**acbp-3 – Acyl-CoA-binding protein homolog 3, Caenorhabditis elegans**

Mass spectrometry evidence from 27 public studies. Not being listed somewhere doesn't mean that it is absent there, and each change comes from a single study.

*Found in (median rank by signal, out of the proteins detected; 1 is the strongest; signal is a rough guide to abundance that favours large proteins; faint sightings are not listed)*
• adult worm	no. 420 of 2100 (1 study)
• young adult	no. 660 of 4900 (3 studies, 430 to 900)
• L4 larva	no. 620 of 3800 (2 studies, 590 to 640)
• whole body	no. 860 of 5100 (8 studies, middle half 430 to 1000)
• larva	no. 820 of 3300 (1 study)
• whole animal	no. 1000 of 4300 (3 studies, 760 to 1500)
• gonad	no. 830 of 2500 (1 study)
• dauer larva	no. 1100 of 3100 (1 study)
• whole organism	no. 1400 of 4100 (6 studies, 600 to 3400)
• intestine	no. 1000 of 2100 (1 study)

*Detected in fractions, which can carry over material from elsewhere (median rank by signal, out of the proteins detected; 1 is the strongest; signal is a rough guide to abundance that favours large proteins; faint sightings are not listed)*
• whole-animal lysate, soluble fraction	no. 540 of 4000 (1 study)
• L4 larva, mitochondria	no. 1400 of 5900 (1 study)

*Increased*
• L3 larvae (exiting dauer) vs dauer larvae [whole daf-2(e1370) mutant Caenorhabditis elegans larvae]: 2.3-fold (n=3)
• daf-2(e1370) vs wild type, both at day 15 of adulthood [whole adult C. elegans worms]: 1.6-fold (n=4)
• tif-1A RNAi vs control RNAi at adult day 12 [whole adult Caenorhabditis elegans worms fed E. coli HT115]: 1.7-fold (n=5)

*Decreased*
• adult day 10 vs adult day 1 [single whole adult Caenorhabditis elegans worms]: 2.1-fold (n=10)
• adult day 10 vs adult day 5 [single whole adult Caenorhabditis elegans worms]: 1.7-fold (n=10)
• day 15 vs day 1 of adulthood, wild type [whole adult C. elegans worms]: 2.6-fold (n=4)
• ncl-1 RNAi vs control RNAi at adult day 6 [whole adult Caenorhabditis elegans worms fed E. coli HT115]: 1.7-fold (n=5)
• adult day 12 vs adult day 2, both control RNAi [whole adult Caenorhabditis elegans worms fed E. coli HT115]: 3.4-fold (n=5)
• 200 µg/mL silica nanoparticles vs water mock control [whole 4-day-old adult Caenorhabditis elegans EG1285 unc-47p::GFP GABAergic reporter worms]: 1.8-fold (n=6)

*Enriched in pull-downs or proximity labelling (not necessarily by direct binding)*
• MSTR-1::TurboID pull-down vs wild-type N2 (no TurboID) [streptavidin pull-downs from L4-stage Caenorhabditis elegans worms grown on OP50 with biotin at 25 C]: quantified only in MSTR-1 TurboID (n=3)
• UFD-3 TurboID pull-down vs no TurboID control [streptavidin pull-downs from Caenorhabditis elegans worms]: 5.8-fold (n=3)
• TurboID::PRG-1 pull-down vs TurboID::PIE-1 3'UTR control [TurboID proximity-labelling pull-downs from adult Caenorhabditis elegans]: 2.8-fold (n=3)
• TurboID::NPP-14 pull-down vs TurboID::PIE-1 3'UTR control [TurboID proximity-labelling pull-downs from adult Caenorhabditis elegans]: 10-fold (n=3)

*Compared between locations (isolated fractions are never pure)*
• gonad vs intestine, tissue pooled from five worms [Caenorhabditis elegans]: 2.2-fold lower (n=4)